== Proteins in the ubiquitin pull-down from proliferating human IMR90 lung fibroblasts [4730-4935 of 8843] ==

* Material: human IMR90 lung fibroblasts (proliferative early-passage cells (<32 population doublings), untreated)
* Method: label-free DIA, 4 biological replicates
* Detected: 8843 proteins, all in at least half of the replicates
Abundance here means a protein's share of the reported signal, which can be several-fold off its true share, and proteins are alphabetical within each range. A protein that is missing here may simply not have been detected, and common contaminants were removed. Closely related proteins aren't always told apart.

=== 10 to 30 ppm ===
gene	protein
ACSF2	Medium-chain acyl-CoA ligase ACSF2, mitochondrial
ADAMTS1	A disintegrin and metalloproteinase with thrombospondin motifs 1
ADGRE5	Adhesion G protein-coupled receptor E5
AFF4	AF4/FMR2 family member 4
ANAPC2	Anaphase-promoting complex subunit 2
ANKHD1	Ankyrin repeat and KH domain-containing protein 1
ANXA3	Annexin A3
AP3M2	AP-3 complex subunit mu-2
AP4E1	AP-4 complex subunit epsilon-1
ARHGEF18	Rho guanine nucleotide exchange factor 18
ARHGEF40	Rho guanine nucleotide exchange factor 40
ARMC8	Armadillo repeat-containing protein 8
ASPM	Abnormal spindle-like microcephaly-associated protein
BACC1	BPTF-associated chromatin complex component 1
BAZ1A	Bromodomain adjacent to zinc finger domain protein 1A
BECN1	Beclin-1
BRD1	Bromodomain-containing protein 1
BRD8	Bromodomain-containing protein 8
C11orf54	Ester hydrolase C11orf54
C19orf53	Leydig cell tumor 10 kDa protein homolog
C9orf78	Splicing factor C9orf78
CAPN5	Calpain-5
CCDC127	Coiled-coil domain-containing protein 127
CCDC134	Coiled-coil domain-containing protein 134
CCDC85C	Coiled-coil domain-containing protein 85C
CCDC9	Coiled-coil domain-containing protein 9
CCNB2	G2/mitotic-specific cyclin-B2
CCNDBP1	Cyclin-D1-binding protein 1
CD68	Macrosialin
CDC45	Cell division control protein 45 homolog
CEP20	Centrosomal protein 20
CFDP1	Craniofacial development protein 1
CHD1L	Chromodomain-helicase-DNA-binding protein 1-like
CHM	Rab proteins geranylgeranyltransferase component A 1
CHUK	Inhibitor of nuclear factor kappa-B kinase subunit alpha
CLIP3	CAP-Gly domain-containing linker protein 3
CLU	Clusterin
CNOT11	CCR4-NOT transcription complex subunit 11
COG2	Conserved oligomeric Golgi complex subunit 2
COL18A1	Collagen alpha-1(XVIII) chain
COL4A1	Collagen alpha-1(IV) chain
COMMD5	COMM domain-containing protein 5
CPEB2	Cytoplasmic polyadenylation element-binding protein 2
CPSF2	Cleavage and polyadenylation specificity factor subunit 2
CPTP	Ceramide-1-phosphate transfer protein
CRELD1	protein disulfide-isomerase
CRYBG3	Very large A-kinase anchor protein
CWC27	Spliceosome-associated protein CWC27 homolog
DCAF6	DDB1- and CUL4-associated factor 6
DDI2	Protein DDI1 homolog 2
DECR2	Peroxisomal 2,4-dienoyl-CoA reductase [(3E)-enoyl-CoA-producing]
DHRS7B	Dehydrogenase/reductase SDR family member 7B
DPF3	Zinc finger protein DPF3
DPY19L3	Protein C-mannosyl-transferase DPY19L3
DPY19L4	Probable C-mannosyltransferase DPY19L4
DVL2	Segment polarity protein dishevelled homolog DVL-2
DYNC2I2	Cytoplasmic dynein 2 intermediate chain 2
E9PSI1	Transmembrane 9 superfamily member
EIF1AD	Probable RNA-binding protein EIF1AD
EPC1	Enhancer of polycomb homolog 1
EPHA4	Ephrin type-A receptor 4
F2R	Proteinase-activated receptor 1
FABP3	Fatty acid-binding protein, heart
FADS3	Fatty acid desaturase 3
FAM32A	Protein FAM32A
FBXL18	F-box/LRR-repeat protein 18
FYTTD1	UAP56-interacting factor
GFPT2	Glutamine--fructose-6-phosphate aminotransferase [isomerizing] 2
GINS2	DNA replication complex GINS protein PSF2
GLMN	Glomulin
GPATCH4	G patch domain-containing protein 4
GPHN	Gephyrin
GPR176	G-protein coupled receptor 176
GUF1	Translation factor GUF1, mitochondrial
IFI35	Interferon-induced 35 kDa protein
IKBKB	Inhibitor of nuclear factor kappa-B kinase subunit beta
INA	Alpha-internexin
INTS11	Integrator complex subunit 11
ITPR3	Inositol 1,4,5-trisphosphate-gated calcium channel ITPR3
ITPRIPL2	Inositol 1,4,5-trisphosphate receptor-interacting protein-like 2
KANSL3	KAT8 regulatory NSL complex subunit 3
KDM5C	Lysine-specific demethylase 5C
LANCL2	LanC-like protein 2
LAYN	Layilin
LIMK2	LIM domain kinase 2
LPCAT4	Lysophospholipid acyltransferase LPCAT4
LRCH4	Leucine-rich repeat and calponin homology domain-containing protein 4
LSAMP	Limbic system-associated membrane protein
MAN2A2	Alpha-mannosidase 2x
MAP3K7	Mitogen-activated protein kinase kinase kinase 7
MBD4	Methyl-CpG-binding domain protein 4
MDC1	Mediator of DNA damage checkpoint protein 1
MED15	Mediator of RNA polymerase II transcription subunit 15
MGAT4B	Alpha-1,3-mannosyl-glycoprotein 4-beta-N-acetylglucosaminyltransferase B
MOB3A	MOB kinase activator 3A
MRPL10	Large ribosomal subunit protein uL10m
MRPL50	Large ribosomal subunit protein mL50
MRPS14	Small ribosomal subunit protein uS14m
MTCL2	Microtubule cross-linking factor 2
MTMR2	Phosphatidylinositol-3,5-bisphosphate 3-phosphatase MTMR2
NCS1	Neuronal calcium sensor 1
NDUFA1	NADH dehydrogenase [ubiquinone] 1 alpha subcomplex subunit 1
NEFM	Neurofilament medium polypeptide
NISCH	Nischarin
NIT1	Deaminated glutathione amidase
NKIRAS1	NF-kappa-B inhibitor-interacting Ras-like protein 1
NOP9	Nucleolar protein 9
NPC1	NPC intracellular cholesterol transporter 1
NSUN5	28S rRNA (cytosine-C(5))-methyltransferase
NVL	Nuclear valosin-containing protein-like
ODR4	Protein odr-4 homolog
OGFOD1	Prolyl 3-hydroxylase OGFOD1
OLFML3	Olfactomedin-like protein 3
OPA3	Optic atrophy 3 protein
P4HTM	Transmembrane prolyl 4-hydroxylase
PDCD4	Programmed cell death protein 4
PDPK1	3-phosphoinositide-dependent protein kinase 1
PEDS1	Plasmanylethanolamine desaturase 1
PHC2	Polyhomeotic-like protein 2
PHF3	PHD finger protein 3
PLEKHO1	Pleckstrin homology domain-containing family O member 1
PLPP1	Phospholipid phosphatase 1
PLSCR1	Phospholipid scramblase 1
PMM1	Phosphomannomutase 1
POGLUT1	Protein O-glucosyltransferase 1
POLD2	DNA polymerase delta subunit 2
POLE3	DNA polymerase epsilon subunit 3
POLR3G	DNA-directed RNA polymerase III subunit RPC7
PPFIA1	Liprin-alpha-1
PPP4R3B	Serine/threonine-protein phosphatase 4 regulatory subunit 3B
PQBP1	Polyglutamine-binding protein 1
PRXL2C	Peroxiredoxin-like 2C
PSMG3	Proteasome assembly chaperone 3
PTPRA	Receptor-type tyrosine-protein phosphatase alpha
PUS1	Pseudouridylate synthase 1 homolog
PXMP2	Peroxisomal membrane protein 2
RAPH1	Ras association (RalGDS/AF-6) and pleckstrin homology domains 1
RBBP5	Retinoblastoma-binding protein 5
RBM38	RNA-binding protein 38
RIDA	2-iminobutanoate/2-iminopropanoate deaminase
RNASEH2B	Ribonuclease H2 subunit B
RNASEH2C	Ribonuclease H2 subunit C
RNF149	E3 ubiquitin-protein ligase RNF149
RPS6KA4	Ribosomal protein S6 kinase alpha-4
RXRB	Retinoic acid receptor RXR-beta
SAMD9	Sterile alpha motif domain-containing protein 9
SBF2	Myotubularin-related protein 13
SELENOT	Thioredoxin reductase-like selenoprotein T
SLC12A9	Solute carrier family 12 member 9
SLC35B3	Adenosine 3'-phospho 5'-phosphosulfate transporter 2
SLC35F5	Solute carrier family 35 member F5
SLC38A7	Sodium-coupled neutral amino acid transporter 7
SLX9	Ribosome biogenesis protein SLX9 homolog
SMAD5	Mothers against decapentaplegic homolog 5
SMARCD2	SWI/SNF-related matrix-associated actin-dependent regulator of chromatin subfamily D member 2
SMG9	Nonsense-mediated mRNA decay factor SMG9
SPOUT1	28S rRNA (uridine-N(3))-methyltransferase
SRFBP1	Serum response factor-binding protein 1
STOML1	Stomatin-like protein 1
SUMF1	Formylglycine-generating enzyme
SUOX	Sulfite oxidase, mitochondrial
TAB1	TGF-beta-activated kinase 1 and MAP3K7-binding protein 1
TACC3	Transforming acidic coiled-coil-containing protein 3
TAOK2	Serine/threonine-protein kinase TAO2
TBC1D17	TBC1 domain family member 17
TENT4B	Terminal nucleotidyltransferase 4B
TIMM13	Mitochondrial import inner membrane translocase subunit Tim13
TIMM17B	Mitochondrial import inner membrane translocase subunit Tim17-B
TMEM35A	Novel acetylcholine receptor chaperone
TMEM65	Transmembrane protein 65
TMUB2	Transmembrane and ubiquitin-like domain-containing protein 2
TNFRSF12A	Tumor necrosis factor receptor superfamily member 12A
TOR2A	Torsin-2A
TPX2	Targeting protein for Xklp2
TRAPPC6B	Trafficking protein particle complex subunit 6B
TRIM22	E3 ubiquitin-protein ligase TRIM22
TRIM26	Tripartite motif-containing protein 26
TRMT2A	tRNA (uracil-5-)-methyltransferase homolog A
TSC1	Hamartin
TSPAN31	Tetraspanin-31
TTPAL	Alpha-tocopherol transfer protein-like
TXLNG	Gamma-taxilin
TYW3	tRNA wybutosine-synthesizing protein 3 homolog
UBAC1	Ubiquitin-associated domain-containing protein 1
UBE2L6	Ubiquitin/ISG15-conjugating enzyme E2 L6
UBL7	Ubiquitin-like protein 7
UQCC6	Ubiquinol-cytochrome c reductase complex assembly factor 6
USP13	Ubiquitin carboxyl-terminal hydrolase 13
USP46	Ubiquitin carboxyl-terminal hydrolase 46
VARS2	Valine--tRNA ligase, mitochondrial
VIPAS39	Spermatogenesis-defective protein 39 homolog
VPS13B	Intermembrane lipid transfer protein VPS13B
VPS33B	Vacuolar protein sorting-associated protein 33B
VPS37A	Vacuolar protein sorting-associated protein 37A
VPS37B	Vacuolar protein sorting-associated protein 37B
VPS50	Syndetin
VWA8	von Willebrand factor A domain-containing protein 8
WDR47	WD repeat-containing protein 47
XXYLT1	Xyloside xylosyltransferase 1
ZBTB21	Zinc finger and BTB domain-containing protein 21
ZBTB8OS	Protein archease
ZFAND1	AN1-type zinc finger protein 1
ZNF106	Zinc finger protein 106
ZNF148	Zinc finger protein 148
ZNFX1	NFX1-type zinc finger-containing protein 1
ZSCAN21	Zinc finger and SCAN domain-containing protein 21